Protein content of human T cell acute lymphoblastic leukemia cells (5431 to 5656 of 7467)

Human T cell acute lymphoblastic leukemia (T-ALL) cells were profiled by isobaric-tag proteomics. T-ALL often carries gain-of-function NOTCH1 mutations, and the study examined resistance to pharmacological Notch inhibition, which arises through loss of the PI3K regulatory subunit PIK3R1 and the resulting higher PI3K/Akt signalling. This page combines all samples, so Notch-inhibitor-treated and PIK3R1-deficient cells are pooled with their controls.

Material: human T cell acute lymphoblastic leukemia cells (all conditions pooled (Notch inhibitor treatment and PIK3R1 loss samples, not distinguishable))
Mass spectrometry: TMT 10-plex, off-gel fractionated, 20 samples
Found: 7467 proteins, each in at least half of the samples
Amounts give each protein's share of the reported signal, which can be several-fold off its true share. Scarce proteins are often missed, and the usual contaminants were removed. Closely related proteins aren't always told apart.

rank	symbol	share (ppm)
5431	PHC1	4
5432	PAN2	4
5433	TMEM132C	4
5434	ATG4C	4
5435	PREPL	4
5436	TMTC3	4
5437	VTI1B	4
5438	B4GAT1	4
5439	TLE5	4
5440	HAUS4	4
5441	TSR3	4
5442	HELB	4
5443	SLC43A3	4
5444	BRF1	4
5445	FERRY3	4
5446	TWF1	4
5447	FOXA1	4
5448	GBP1	4
5449	NRM	4
5450	KIAA2013	3.9
5451	ZNF462	3.9
5452	ARHGEF26	3.9
5453	CSPP1	3.9
5454	MAPK7	3.9
5455	RRAGC	3.9
5456	RRAS2	3.9
5457	RBMX2	3.9
5458	UCK1	3.9
5459	ARL2BP	3.9
5460	TMEM205	3.9
5461	GDAP1	3.9
5462	CREBBP	3.9
5463	PHKA1	3.9
5464	PLCB2	3.9
5465	CLSTN1	3.9
5466	CNNM3	3.9
5467	MPZL1	3.9
5468	A0A1B0GWJ7	3.9
5469	PTPRG	3.9
5470	THAP5	3.9
5471	KIAA0319L	3.9
5472	ZFAT	3.9
5473	BCAT1	3.9
5474	NT5C3B	3.9
5475	CFAP20	3.9
5476	WDSUB1	3.9
5477	INA	3.8
5478	COX11	3.8
5479	MTMR2	3.8
5480	MTO1	3.8
5481	AP3S1	3.8
5482	PSEN1	3.8
5483	TBC1D7	3.8
5484	UXS1	3.8
5485	PPIP5K1	3.8
5486	MINK1	3.8
5487	PHLDB1	3.8
5488	PRR14L	3.8
5489	ERCC6	3.8
5490	ZNHIT3	3.8
5491	TGFB1	3.8
5492	LANCL2	3.8
5493	PLOD3	3.8
5494	BAG4	3.8
5495	ZBTB14	3.7
5496	DENND10	3.7
5497	IFIH1	3.7
5498	COX18	3.7
5499	GPT2	3.7
5500	GALNS	3.7
5501	SIPA1	3.7
5502	C5orf24	3.7
5503	TICRR	3.7
5504	FIZ1	3.7
5505	PRR14	3.7
5506	ABHD11	3.7
5507	LYRM2	3.7
5508	BET1	3.7
5509	TNRC6C	3.7
5510	VKORC1L1	3.7
5511	VPS26C	3.7
5512	NDUFB7	3.7
5513	MVB12B	3.7
5514	METTL2B	3.7
5515	TRAPPC10	3.7
5516	LATS1	3.7
5517	ABCB8	3.7
5518	WWOX	3.7
5519	TCP11L1	3.7
5520	CAMK1D	3.7
5521	SDHAF4	3.7
5522	BORA	3.7
5523	ABITRAM	3.7
5524	DNAL1	3.6
5525	POMGNT1	3.6
5526	FAM177A1	3.6
5527	C2CD2L	3.6
5528	NEIL2	3.6
5529	ZNF460	3.6
5530	SPINT2	3.6
5531	CASP8AP2	3.6
5532	CDT1	3.6
5533	TANC2	3.6
5534	TTC14	3.6
5535	ADI1	3.6
5536	ZNF787	3.6
5537	ATG2A	3.6
5538	TENT2	3.6
5539	TEC	3.6
5540	ZNF91	3.6
5541	CCDC14	3.6
5542	RAP1A	3.6
5543	ABCG1	3.6
5544	CCDC18	3.5
5545	MLLT6	3.5
5546	IRAK1	3.5
5547	NUFIP1	3.5
5548	ACP6	3.5
5549	CCDC88B	3.5
5550	RMND1	3.5
5551	ZSCAN21	3.5
5552	ENDOG	3.5
5553	HEMK2	3.5
5554	TPST2	3.5
5555	ZNF518A	3.5
5556	ZMAT5	3.5
5557	PCCB	3.5
5558	SMYD4	3.5
5559	UBR3	3.5
5560	PLAGL2	3.5
5561	AMFR	3.5
5562	HOMER1	3.5
5563	MYO5A	3.5
5564	PPM1H	3.5
5565	ABCD1	3.5
5566	CENPW	3.5
5567	FANCE	3.5
5568	BCKDK	3.5
5569	ZNF714	3.5
5570	HDAC3	3.5
5571	LIME1	3.5
5572	ZNF195	3.5
5573	LIG4	3.5
5574	SPIN4	3.4
5575	MTMR3	3.4
5576	OPA3	3.4
5577	RBMS1	3.4
5578	PKN3	3.4
5579	LPCAT2	3.4
5580	FAM83D	3.4
5581	IFNAR2	3.4
5582	ZCCHC17	3.4
5583	RANGRF	3.4
5584	ZNF391	3.4
5585	ZSCAN25	3.4
5586	MGAT2	3.4
5587	IL32	3.4
5588	RFT1	3.4
5589	B4GALT1	3.4
5590	DECR2	3.4
5591	ZNF655	3.4
5592	NDUFC2	3.4
5593	BACH1	3.4
5594	PLEKHG4	3.4
5595	MRM1	3.4
5596	TXNIP	3.4
5597	TRAF6	3.4
5598	DESI1	3.4
5599	PCMTD1	3.4
5600	VPS13B	3.4
5601	TOM1	3.4
5602	ZNF426	3.4
5603	WDCP	3.4
5604	KMT5B	3.3
5605	SH3PXD2B	3.3
5606	SLC25A15	3.3
5607	SIPA1L1	3.3
5608	CIAO3	3.3
5609	SALL2	3.3
5610	PNKD	3.3
5611	RBM23	3.3
5612	PTOV1	3.3
5613	RAB12	3.3
5614	ERAL1	3.3
5615	SP110	3.3
5616	ALAS1	3.3
5617	UQCR10	3.3
5618	PPHLN1	3.3
5619	RPS6KA5	3.3
5620	DMXL2	3.3
5621	ULK3	3.3
5622	HIP1	3.3
5623	TMTC4	3.3
5624	BANP	3.3
5625	DNAAF2	3.3
5626	CARD19	3.3
5627	CTTN	3.3
5628	MTERF1	3.3
5629	LYSMD1	3.3
5630	FUCA1	3.3
5631	XRCC3	3.2
5632	SERPINH1	3.2
5633	MTFR2	3.2
5634	TYW5	3.2
5635	ANKRD13A	3.2
5636	BARGIN	3.2
5637	COP1	3.2
5638	RNASEH1	3.2
5639	TNFSF10	3.2
5640	CNNM4	3.2
5641	ZNF134	3.2
5642	USPL1	3.2
5643	AKT3	3.2
5644	SSBP2	3.2
5645	ZNF189	3.2
5646	NDST3	3.2
5647	BTBD2	3.2
5648	EFR3A	3.2
5649	AMDHD2	3.2
5650	PPP2R5A	3.2
5651	PABIR1	3.2
5652	PLEKHM2	3.2
5653	ZKSCAN4	3.2
5654	SYNJ1	3.2
5655	PCLO	3.2
5656	PIAS2	3.1